Title: Rattus norvegicus Dmxl1 – DmX-like protein 1

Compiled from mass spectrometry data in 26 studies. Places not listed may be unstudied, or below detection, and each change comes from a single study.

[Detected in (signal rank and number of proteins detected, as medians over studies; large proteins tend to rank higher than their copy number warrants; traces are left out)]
neurointermediate lobe of pituitary — no. 1200 of 7400 (2 studies, 770 to 1600)
bone marrow mesenchymal stromal cells — no. 1800 of 7300 (1 study)
INS-1E cells — no. 2100 of 10000 (1 study)
frontal cortex — no. 1700 of 5800 (2 studies, 980 to 2400)
hippocampus — no. 2200 of 8000 (3 studies, 1500 to 2600)
heart — no. 2400 of 6700 (1 study)
NR8383 cells — no. 2600 of 6000 (1 study)
spinal cord — no. 2800 of 6700 (2 studies, 1700 to 3900)
medial prefrontal cortex — no. 2300 of 4500 (1 study)
right atrium — no. 2700 of 5700 (1 study)
nucleus accumbens — no. 2800 of 5900 (2 studies, 1700 to 3900)
left atrium — no. 2700 of 5600 (1 study)
brain — no. 2300 of 3900 (3 studies, 2000 to 5100)
cerebellum molecular layer — no. 2800 of 5100 (1 study)
kidney — no. 3400 of 7300 (3 studies, 2500 to 3700)
left ventricle — no. 3100 of 5400 (1 study)
right ventricle — no. 3200 of 5300 (1 study)
cardiomyocytes — no. 3400 of 5500 (1 study)
testis — no. 3600 of 5600 (1 study)
cerebellar white matter — no. 3400 of 4900 (1 study)
cultured neuronal cells — no. 4000 of 6300 (1 study)

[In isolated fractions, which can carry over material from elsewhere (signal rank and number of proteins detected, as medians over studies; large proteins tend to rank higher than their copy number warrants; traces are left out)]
frontal cortex, synaptosomes — no. 930 of 6700 (1 study)
brain, synaptic vesicles — no. 710 of 3200 (1 study)
INS-1E cells, cytoplasm — no. 1400 of 6800 (1 study)
INS-1E cells, membranes — no. 1800 of 9300 (1 study)

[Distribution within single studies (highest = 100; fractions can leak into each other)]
fractions of INS-1E cells: cytoplasm 100, membranes 56, whole 51, nucleus 21

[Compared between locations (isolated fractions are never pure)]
nucleus vs total lysate — Rattus norvegicus INS-1E cells — 2.5-fold lower (n=3)
right atrium vs right ventricle — heart tissue of rats — 1.6-fold higher (n=3)

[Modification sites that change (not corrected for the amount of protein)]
S1288 phosphorylation (D4AA13): DNP vs untreated — differentiated rat L6 myotubes — 3.2-fold higher (n=4)
S1288 phosphorylation (D4AA13): aripiprazole vs untreated — differentiated rat L6 myotubes — 4.6-fold higher (n=4)
S1897 phosphorylation (D4AA13): DNP vs untreated — differentiated rat L6 myotubes — 4.4-fold higher (n=4)
S2396 phosphorylation (D4AA13): hyperosmotic stress vs untreated — differentiated rat L6 myotubes — 2.2-fold lower (n=3)
T1287 phosphorylation (D4AA13): aripiprazole vs untreated — differentiated rat L6 myotubes — 5.2-fold higher (n=4)